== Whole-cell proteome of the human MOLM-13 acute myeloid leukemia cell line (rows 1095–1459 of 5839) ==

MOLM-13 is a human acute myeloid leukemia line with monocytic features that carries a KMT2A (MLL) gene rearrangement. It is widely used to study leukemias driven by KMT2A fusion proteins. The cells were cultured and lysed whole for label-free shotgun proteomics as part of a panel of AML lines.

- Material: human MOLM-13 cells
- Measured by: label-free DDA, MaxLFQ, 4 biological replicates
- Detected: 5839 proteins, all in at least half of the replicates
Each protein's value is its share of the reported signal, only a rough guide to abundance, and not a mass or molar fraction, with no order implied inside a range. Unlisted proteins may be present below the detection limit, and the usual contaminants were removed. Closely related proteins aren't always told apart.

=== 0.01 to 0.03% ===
gene name,name
ABCF2,ATP-binding cassette sub-family F member 2
ABHD14B,Putative protein-lysine deacylase ABHD14B
ACAA2,"3-ketoacyl-CoA thiolase, mitochondrial"
ACAD9,"Complex I assembly factor ACAD9, mitochondrial"
ACP1,Low molecular weight phosphotyrosine protein phosphatase
ACTL6A,Actin-like protein 6A
ADGRE5,Adhesion G protein-coupled receptor E5
ADRM1,Proteasomal ubiquitin receptor ADRM1
AHCTF1,Protein ELYS
AK3,"GTP:AMP phosphotransferase AK3, mitochondrial"
AKAP17A,A-kinase anchor protein 17A
ALOX5AP,Arachidonate 5-lipoxygenase-activating protein
AP1G1,AP-1 complex subunit gamma-1
AP1M1,AP-1 complex subunit mu-1
AP2A2,AP-2 complex subunit alpha-2
AP2M1,AP-2 complex subunit mu
AP3B1,AP-3 complex subunit beta-1
AP3D1,AP-3 complex subunit delta-1
ARF4,ADP-ribosylation factor 4
ARGLU1,Arginine and glutamate-rich protein 1
ARHGAP17,Rho GTPase-activating protein 17
ARHGAP4,Rho GTPase-activating protein 4
ARHGEF6,Rho guanine nucleotide exchange factor 6
ASCC3,Activating signal cointegrator 1 complex subunit 3
ASNS,Asparagine synthetase [glutamine-hydrolyzing]
ATP2B4,Plasma membrane calcium-transporting ATPase 4
ATP6V1C1,V-type proton ATPase subunit C 1
ATP6V1E1,V-type proton ATPase subunit E 1
ATXN10,Ataxin-10
ATXN2L,Ataxin-2-like protein
BAG6,Large proline-rich protein BAG6
BASP1,Brain acid soluble protein 1
BCCIP,BRCA2 and CDKN1A-interacting protein
BOP1,Ribosome biogenesis protein BOP1
BRD4,Bromodomain-containing protein 4
BRIX1,Ribosome biogenesis protein BRX1 homolog
BTF3L4,Transcription factor BTF3 homolog 4
BTK,Tyrosine-protein kinase BTK
CAB39,Calcium-binding protein 39
CALU,Calumenin
CCDC124,Coiled-coil domain-containing protein 124
CCDC47,PAT complex subunit CCDC47
CD300A,CMRF35-like molecule 8
CDC40,Pre-mRNA-processing factor 17
CDK1,Cyclin-dependent kinase 1
CDK5RAP3,CDK5 regulatory subunit-associated protein 3
CDV3,Protein CDV3 homolog
CEBPZ,CCAAT/enhancer-binding protein zeta
CHAMP1,Chromosome alignment-maintaining phosphoprotein 1
CHD2,Chromodomain-helicase-DNA-binding protein 2
CHERP,Calcium homeostasis endoplasmic reticulum protein
CIAPIN1,Anamorsin
CNN2,Calponin-2
COPS2,COP9 signalosome complex subunit 2
COPS4,COP9 signalosome complex subunit 4
CORO1B,Coronin-1B
COX7C,"Cytochrome c oxidase subunit 7C, mitochondrial"
CPNE1,Copine-1
CPNE3,Copine-3
CPOX,"Oxygen-dependent coproporphyrinogen-III oxidase, mitochondrial"
CPPED1,Serine/threonine-protein phosphatase CPPED1
CPSF1,Cleavage and polyadenylation specificity factor subunit 1
CPSF2,Cleavage and polyadenylation specificity factor subunit 2
CPT2,"Carnitine O-palmitoyltransferase 2, mitochondrial"
CSK,Tyrosine-protein kinase CSK
CSNK2A1/CSNK2A3,Casein kinase II subunit alpha
CTBP1,C-terminal-binding protein 1
CTSS,Cathepsin S
CTSZ,Cathepsin Z
CUL1,Cullin-1
CWC27,Spliceosome-associated protein CWC27 homolog
CYCS,Cytochrome c
CYP51A1,Lanosterol 14-alpha demethylase
DARS2,"Aspartate--tRNA ligase, mitochondrial"
DCPS,m7GpppX diphosphatase
DCTN2,Dynactin subunit 2
DDRGK1,DDRGK domain-containing protein 1
DDX19A,ATP-dependent RNA helicase DDX19A
DDX23,Probable ATP-dependent RNA helicase DDX23
DDX39A,ATP-dependent RNA helicase DDX39A
DDX42,ATP-dependent RNA helicase DDX42
DENND3,DENN domain-containing protein 3
DNAJB11,DnaJ homolog subfamily B member 11
DNAJC3,DnaJ homolog subfamily C member 3
DOCK10,Dedicator of cytokinesis protein 10
DOK3,Docking protein 3
DPP7,Dipeptidyl peptidase 2
DPYSL3,Dihydropyrimidinase-related protein 3
DRG1,Developmentally-regulated GTP-binding protein 1
DYNC1LI1,Cytoplasmic dynein 1 light intermediate chain 1
EBP,"3-beta-hydroxysteroid-Delta(8),Delta(7)-isomerase"
EDF1,Endothelial differentiation-related factor 1
EEF1E1,Eukaryotic translation elongation factor 1 epsilon-1
EHD1,EH domain-containing protein 1
EIF1AY,"Eukaryotic translation initiation factor 1A, Y-chromosomal"
EIF2A,Eukaryotic translation initiation factor 2A
ELOB,Elongin-B
ELOC,Elongin-C
EMC1,ER membrane protein complex subunit 1
EMD,Emerin
ENSA,Alpha-endosulfine
ERAP1,Endoplasmic reticulum aminopeptidase 1
ERLIN1,Erlin-1
EWSR1,RNA-binding protein EWS
EXOC4,Exocyst complex component 4
F5H0B0,
FAM107B,Protein FAM107B
FAM98B,Protein FAM98B
FLOT2,Flotillin-2
FTSJ3,pre-rRNA 2'-O-ribose RNA methyltransferase FTSJ3
FUBP3,Far upstream element-binding protein 3
FXR1,RNA-binding protein FXR1
GAPVD1,GTPase-activating protein and VPS9 domain-containing protein 1
GAR1,H/ACA ribonucleoprotein complex subunit 1
GEMIN5,Gem-associated protein 5
GET3,ATPase GET3
GFM1,"Elongation factor G, mitochondrial"
GFPT1,Glutamine--fructose-6-phosphate aminotransferase [isomerizing] 1
GIT2,ARF GTPase-activating protein GIT2
GNB4,Guanine nucleotide-binding protein subunit beta-4
GNG5,Guanine nucleotide-binding protein G(I)/G(S)/G(O) subunit gamma-5
GNL3,Guanine nucleotide-binding protein-like 3
GOLGB1,Golgin subfamily B member 1
GOT1,"Aspartate aminotransferase, cytoplasmic"
GRHPR,Glyoxylate reductase/hydroxypyruvate reductase
GTF2F2,General transcription factor IIF subunit 2
GTPBP4,GTP-binding protein 4
GYS1,"Glycogen [starch] synthase, muscle"
HAT1,Histone acetyltransferase type B catalytic subunit
HBS1L,HBS1-like protein
HDGFL2,Hepatoma-derived growth factor-related protein 2
HGH1,Protein HGH1 homolog
HK1,Hexokinase-1
HLA-C,"HLA class I histocompatibility antigen, C alpha chain"
HMGB3,High mobility group protein B3
HNRNPH2,Heterogeneous nuclear ribonucleoprotein H2
HNRNPLL,Heterogeneous nuclear ribonucleoprotein L-like
HPCAL1,Hippocalcin-like protein 1
HSD17B11,Estradiol 17-beta-dehydrogenase 11
HSP90AB2P,Putative heat shock protein HSP 90-beta 2
IDE,Insulin-degrading enzyme
IL4I1,L-amino-acid oxidase
IMPDH1,Inosine-5'-monophosphate dehydrogenase 1
IPO9,Importin-9
IQGAP2,Ras GTPase-activating-like protein IQGAP2
ITGA5,Integrin alpha-5
ITPR1,"Inositol 1,4,5-trisphosphate-gated calcium channel ITPR1"
IVD,"Isovaleryl-CoA dehydrogenase, mitochondrial"
JPT1,Jupiter microtubule associated homolog 1
KCNAB2,Voltage-gated potassium channel subunit beta-2
KDM1A,Lysine-specific histone demethylase 1A
KDM3B,Lysine-specific demethylase 3B
KPNA1,Importin subunit alpha-5
KPNA2,Importin subunit alpha-1
LIG1,DNA ligase 1
LIG3,DNA ligase 3
LRRC40,Leucine-rich repeat-containing protein 40
LRRC47,Leucine-rich repeat-containing protein 47
LSM14A,Protein LSM14 homolog A
LSS,Lanosterol synthase
LUC7L3,Luc7-like protein 3
LYPLA2,Acyl-protein thioesterase 2
M6PR,Cation-dependent mannose-6-phosphate receptor
MAD1L1,Mitotic spindle assembly checkpoint protein MAD1
MAN2C1,Alpha-mannosidase 2C1
MAP2K2,Dual specificity mitogen-activated protein kinase kinase 2
MCCC2,"Methylcrotonoyl-CoA carboxylase beta chain, mitochondrial"
MCMBP,Mini-chromosome maintenance complex-binding protein
METAP2,Methionine aminopeptidase 2
MLEC,Malectin
MOGS,Mannosyl-oligosaccharide glucosidase
MRI1,Methylthioribose-1-phosphate isomerase
MRTO4,mRNA turnover protein 4 homolog
MSH2,DNA mismatch repair protein Msh2
MSH6,DNA mismatch repair protein Msh6
MTHFD1L,"Monofunctional C1-tetrahydrofolate synthase, mitochondrial"
MTHFD2,"Bifunctional methylenetetrahydrofolate dehydrogenase/cyclohydrolase, mitochondrial"
MYDGF,Myeloid-derived growth factor
NAA10,N-alpha-acetyltransferase 10
NCAPG,Condensin complex subunit 3
NCAPH,Condensin complex subunit 2
NCBP1,Nuclear cap-binding protein subunit 1
NCKAP1L,Nck-associated protein 1-like
NCLN,BOS complex subunit NCLN
NDUFA10,"NADH dehydrogenase [ubiquinone] 1 alpha subcomplex subunit 10, mitochondrial"
NDUFA5,NADH dehydrogenase [ubiquinone] 1 alpha subcomplex subunit 5
NDUFA8,NADH dehydrogenase [ubiquinone] 1 alpha subcomplex subunit 8
NDUFA9,"NADH dehydrogenase [ubiquinone] 1 alpha subcomplex subunit 9, mitochondrial"
NDUFB10,NADH dehydrogenase [ubiquinone] 1 beta subcomplex subunit 10
NDUFS6,"NADH dehydrogenase [ubiquinone] iron-sulfur protein 6, mitochondrial"
NDUFS7,"NADH dehydrogenase [ubiquinone] iron-sulfur protein 7, mitochondrial"
NEK9,Serine/threonine-protein kinase Nek9
NIT2,Omega-amidase NIT2
NME1,Nucleoside diphosphate kinase A
NMT1,Glycylpeptide N-tetradecanoyltransferase 1
NOC2L,Nucleolar complex protein 2 homolog
NOC3L,Nucleolar complex protein 3 homolog
NPM3,Nucleoplasmin-3
NSDHL,"Sterol-4-alpha-carboxylate 3-dehydrogenase, decarboxylating"
NUP107,Nuclear pore complex protein Nup107
NUP160,Nuclear pore complex protein Nup160
NUP54,Nucleoporin p54
NUP62,Nuclear pore glycoprotein p62
OSBP,Oxysterol-binding protein 1
OSTF1,Osteoclast-stimulating factor 1
OXSR1,Serine/threonine-protein kinase OSR1
PABPC4,Polyadenylate-binding protein 4
PABPN1/BCL2L2,Polyadenylate-binding protein 2
PACSIN2,Protein kinase C and casein kinase substrate in neurons protein 2
PAFAH1B1,Platelet-activating factor acetylhydrolase IB subunit beta
PAPSS1,Bifunctional 3'-phosphoadenosine 5'-phosphosulfate synthase 1
PARVG,Gamma-parvin
PCNP,PEST proteolytic signal-containing nuclear protein
PEPD,Xaa-Pro dipeptidase
PES1,Pescadillo homolog
PFDN1,Prefoldin subunit 1
PFDN2,Prefoldin subunit 2
PFDN6,Prefoldin subunit 6
PHF5A,PHD finger-like domain-containing protein 5A
PICALM,Phosphatidylinositol-binding clathrin assembly protein
PITPNB,Phosphatidylinositol transfer protein beta isoform
PKN1,Serine/threonine-protein kinase N1
PLAA,Phospholipase A-2-activating protein
PLAUR,Urokinase plasminogen activator surface receptor
PLOD3,Multifunctional procollagen lysine hydroxylase and glycosyltransferase LH3
PLRG1,Pleiotropic regulator 1
PMPCB,Mitochondrial-processing peptidase subunit beta
POLR2B,DNA-directed RNA polymerase II subunit RPB2
POR,NADPH--cytochrome P450 reductase
PPID,Peptidyl-prolyl cis-trans isomerase D
PPP1R7,Protein phosphatase 1 regulatory subunit 7
PPP3CA,Protein phosphatase 3 catalytic subunit alpha
PPT1,Palmitoyl-protein thioesterase 1
PRG2,Bone marrow proteoglycan
PRKAR1A,cAMP-dependent protein kinase type I-alpha regulatory subunit
PRKCD,Protein kinase C delta type
PRMT5,Protein arginine N-methyltransferase 5
PRPF31,U4/U6 small nuclear ribonucleoprotein Prp31
PRPF4,U4/U6 small nuclear ribonucleoprotein Prp4
PRPS1,Ribose-phosphate pyrophosphokinase 1
PSIP1,PC4 and SFRS1-interacting protein
PSMB3,Proteasome subunit beta type-3
PSMB6,Proteasome subunit beta type-6
PSMD4,26S proteasome non-ATPase regulatory subunit 4
PSMD5,26S proteasome non-ATPase regulatory subunit 5
PSMD8,26S proteasome non-ATPase regulatory subunit 8
PTCD3,Small ribosomal subunit protein mS39
PTPN11,Tyrosine-protein phosphatase non-receptor type 11
PTRHD1,Putative peptidyl-tRNA hydrolase PTRHD1
PUS1,Pseudouridylate synthase 1 homolog
RAB6A,Ras-related protein Rab-6A
RAB8A,Ras-related protein Rab-8A
RAD21,Double-strand-break repair protein rad21 homolog
RBM12,RNA-binding protein 12
RBM4,RNA-binding protein 4
RECQL,ATP-dependent DNA helicase Q1
RNASE2,Non-secretory ribonuclease
RNASEH2A,Ribonuclease H2 subunit A
RNASEH2B,Ribonuclease H2 subunit B
RO60,RNA-binding protein RO60
ROCK1,Rho-associated protein kinase 1
RPA3,Replication protein A 14 kDa subunit
RPL35,Large ribosomal subunit protein uL29
RPL38,Large ribosomal subunit protein eL38
RPS10,Small ribosomal subunit protein eS10
RPS27L,Ribosomal protein eS27-like
RPS4Y1,"Small ribosomal subunit protein eS4, Y isoform 1"
RRS1,Ribosome biogenesis regulatory protein homolog
RUFY1,RUN and FYVE domain-containing protein 1
SACM1L,Phosphatidylinositol-3-phosphatase SAC1
SAMM50,Sorting and assembly machinery component 50 homolog
SAP18,Histone deacetylase complex subunit SAP18
SART3,"Spliceosome associated factor 3, U4/U6 recycling protein"
SCAMP3,Secretory carrier-associated membrane protein 3
SCPEP1,Retinoid-inducible serine carboxypeptidase
SDHB,"Succinate dehydrogenase [ubiquinone] iron-sulfur subunit, mitochondrial"
SEC13,Protein SEC13 homolog
SEC16A,Protein transport protein Sec16A
SEC22B,Vesicle-trafficking protein SEC22b
SEC23IP,SEC23-interacting protein
SEC24C,Protein transport protein Sec24C
SEC24D,Protein transport protein Sec24D
SELPLG,P-selectin glycoprotein ligand 1
SEPTIN9,Septin-9
SERPINB8,Serpin B8
SF3A2,Splicing factor 3A subunit 2
SF3B5,Splicing factor 3B subunit 5
SGTA,Small glutamine-rich tetratricopeptide repeat-containing protein alpha
SH3BP1,SH3 domain-binding protein 1
SH3KBP1,SH3 domain-containing kinase-binding protein 1
SIRPA,Tyrosine-protein phosphatase non-receptor type substrate 1
SLC16A3,Monocarboxylate transporter 4
SLC1A5,Neutral amino acid transporter B(0)
SLK,STE20-like serine/threonine-protein kinase
SLTM,SAFB-like transcription modulator
SMARCD2,SWI/SNF-related matrix-associated actin-dependent regulator of chromatin subfamily D member 2
SMU1,WD40 repeat-containing protein SMU1
SNRPB/SNRPN,Small nuclear ribonucleoprotein-associated proteins B and B'
SNRPB2,U2 small nuclear ribonucleoprotein B''
SNRPC,U1 small nuclear ribonucleoprotein C
SNRPD1,Small nuclear ribonucleoprotein Sm D1
SNRPE,Small nuclear ribonucleoprotein E
SNTB1,Beta-1-syntrophin
SNW1,SNW domain-containing protein 1
SNX1,Sorting nexin-1
SNX3,Sorting nexin-3
SNX5,Sorting nexin-5
SPCS2,Signal peptidase complex subunit 2
SRCAP,Helicase SRCAP
SRP54,Signal recognition particle subunit SRP54
SRPRA,Signal recognition particle receptor subunit alpha
SRPRB,Signal recognition particle receptor subunit beta
SRRM1,Serine/arginine repetitive matrix protein 1
SRSF10,Serine/arginine-rich splicing factor 10
SRSF11,Serine/arginine-rich splicing factor 11
SRSF9,Serine/arginine-rich splicing factor 9
SSR1,Translocon-associated protein subunit alpha
STAG2,Cohesin subunit SA-2
STAT3,Signal transducer and activator of transcription 3
STK26,Serine/threonine-protein kinase 26
STXBP2,Syntaxin-binding protein 2
SUCLG2,"Succinate--CoA ligase [GDP-forming] subunit beta, mitochondrial"
SUPT6H,Transcription elongation factor SPT6
SWAP70,Switch-associated protein 70
TBL1XR1,F-box-like/WD repeat-containing protein TBL1XR1
TBL3,Transducin beta-like protein 3
TIAL1,Nucleolysin TIAR
TIMM50,Mitochondrial import inner membrane translocase subunit TIM50
TMED2,Transmembrane emp24 domain-containing protein 2
TMED9,Transmembrane emp24 domain-containing protein 9
TMEM109,Voltage-gated monoatomic cation channel TMEM109
TMOD3,Tropomodulin-3
TNPO3,Transportin-3
TOMM20,Mitochondrial import receptor subunit TOM20 homolog
TRMT10C,tRNA methyltransferase 10 homolog C
TST,Thiosulfate sulfurtransferase
TUBA1A,Tubulin alpha-1A chain
TXNDC12,Thioredoxin domain-containing protein 12
TXNRD1,"Thioredoxin reductase 1, cytoplasmic"
UBE2D3/UBE2D2,Ubiquitin-conjugating enzyme E2 D3
UBE2K,Ubiquitin-conjugating enzyme E2 K
UBXN7,UBX domain-containing protein 7
UCHL5,Ubiquitin carboxyl-terminal hydrolase
UHRF1,E3 ubiquitin-protein ligase UHRF1
UNC13D,Protein unc-13 homolog D
UNC45A,Protein unc-45 homolog A
USP24,Ubiquitin carboxyl-terminal hydrolase 24
USP39,Ubiquitin carboxyl-terminal hydrolase 39
USP9X,Ubiquitin carboxyl-terminal hydrolase 9X
UTP20,Small subunit processome component 20 homolog
UTRN,Utrophin
VAV1,Proto-oncogene vav
VBP1,Prefoldin subunit 3
VCPIP1,Deubiquitinating protein VCPIP1
WBP11,WW domain-binding protein 11
WDR12,Ribosome biogenesis protein WDR12
WDR43,WD repeat-containing protein 43
WNK1,Serine/threonine-protein kinase WNK1
XPOT,Exportin-T
YTHDF3,YTH domain-containing family protein 3
YY1,Transcriptional repressor protein YY1
ZC3H15,Zinc finger CCCH domain-containing protein 15
ZFR,Zinc finger RNA-binding protein
ZNF638,Zinc finger protein 638
ZRSR2/ZRSR2P1,U2 small nuclear ribonucleoprotein auxiliary factor 35 kDa subunit-related protein 2